== Zeaxanthin epoxidase, chloroplastic (ZEP) in Arabidopsis thaliana ==

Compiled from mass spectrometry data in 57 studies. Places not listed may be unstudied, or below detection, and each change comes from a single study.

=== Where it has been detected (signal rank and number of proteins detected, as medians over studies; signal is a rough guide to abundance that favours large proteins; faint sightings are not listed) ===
- leaf epidermis  rank 460 of 3700 (1 study)
- leaf epidermis (Arabidopsis thaliana with Fusarium graminearum)  rank 480 of 3600 (1 study)
- shoot  rank 930 of 4400 (5 studies, 510 to 3600)
- seedling  rank 920 of 4100 (14 studies, middle half 700 to 1400)
- leaf  rank 930 of 2100 (13 studies, middle half 480 to 1000)
- rosette  rank 1100 of 3100 (4 studies, 300 to 2000)
- seedling (Arabidopsis thaliana with Actinacidiphila cocklensis)  rank 1200 of 2400 (1 study)
- seedling (Arabidopsis thaliana with Actinacidiphila bryophytorum)  rank 1200 of 2400 (1 study)
- whole plant  rank 1700 of 4500 (4 studies, 650 to 5300)
- seed  rank 3900 of 7800 (1 study)
- root  rank 4200 of 6200 (2 studies, 3000 to 5400)

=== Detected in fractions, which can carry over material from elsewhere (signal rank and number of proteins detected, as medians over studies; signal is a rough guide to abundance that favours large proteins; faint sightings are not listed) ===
- leaf, chloroplasts  rank 100 of 1400 (1 study)
- thylakoid, stroma lamellae  rank 64 of 410 (1 study)
- chloroplasts  rank 230 of 2000 (2 studies, 100 to 350)
- shoot, thylakoids  rank 280 of 2600 (1 study)
- leaf, thylakoid membranes  rank 200 of 1100 (3 studies, 150 to 280)
- leaf, thylakoid BN-PAGE band 1  rank 130 of 460 (1 study)

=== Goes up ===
- seedlings of Arabidopsis thaliana Col-0; clpc1 mutant vs wild type: 1.6-fold (n=3)
- whole seedlings of Arabidopsis thaliana Col-0 grown 3 days in the dark; 24 h white light vs 0 h (etiolated): 7.8-fold (n=3)
- whole seedlings of Arabidopsis thaliana Col-0 grown 3 days in the dark; 48 h white light vs 0 h (etiolated): 12-fold (n=3)
- whole seedlings of Arabidopsis thaliana Col-0 grown 3 days in the dark; 72 h white light vs 0 h (etiolated): 23-fold (n=3)
- whole seedlings of Arabidopsis thaliana Col-0 grown 3 days in the dark; 96 h white light vs 0 h (etiolated): 24-fold (n=3)
- Arabidopsis thaliana cell suspension cultures; light-grown vs dark-grown: 3.5-fold (n=4)
- Arabidopsis thaliana Col-0 plants; carbon starvation vs control with carbon: 1.7-fold (n=4)

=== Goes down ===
- rosette leaves of hydroponically grown Arabidopsis thaliana Col-0 plants; simultaneous copper and iron deficiency vs control: 1.5-fold (n=4)
- leaves of hydroponically grown Arabidopsis thaliana plants carrying dexamethasone-inducible Agrobacterium ipt (DEX:IPT); cold (5 °C, 7 days) at low light vs 20 °C at standard light, both with dexamethasone: 3.6-fold
- seeds of Arabidopsis thaliana accession Cvi-0 vs seeds of Arabidopsis thaliana accession Col-0; Cvi-0 vs Col-0, imbibed seeds, monosomal fraction: 2.9-fold (n=3)
- 3-day-old Arabidopsis thaliana seedlings; bpg2 mutant with heterozygous uS10c deletion vs wild type: 2.6-fold (n=3)
- seedlings of Arabidopsis thaliana Col-0; 150 mM NaCl for 2 days vs untreated, in Col-0: 1.9-fold (n=3)
- 6-day-old Arabidopsis thaliana Col-0 seedlings; lincomycin vs untreated, in Col-0: 12-fold (n=3)
- 6-day-old Arabidopsis thaliana gun1-102 mutant seedlings; lincomycin vs untreated, in gun1-102 mutant: 11-fold (n=3)
- whole Arabidopsis thaliana plants; var1-1 mutant vs wild type, under cold stress at 12 °C: 2.1-fold (n=3)
- shoots of 14-day-old Arabidopsis thaliana seedlings grown on MS Gelzan plates; proUBQ10::sfGFP-MfnG (OMY-producing) vs wild type: 1.8-fold (n=3)

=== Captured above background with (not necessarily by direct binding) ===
- anti-GFP pull-downs from 7-day-old Arabidopsis thaliana seedlings expressing AP-3β-GFP vs anti-GFP pull-downs from 7-day-old Arabidopsis thaliana seedlings expressing GFP; AP-3β-GFP pull-down vs GFP alone: quantified only in AP-3β-GFP (n=2)
- anti-GFP pull-downs from three-week-old Arabidopsis thaliana plants; SWP73A-YFP pull-down vs YFP-only control: 3.6-fold (n=6)
- anti-GFP pull-downs from three-week-old Arabidopsis thaliana plants; SWP73B-YFP pull-down vs YFP-only control: 4.2-fold (n=6)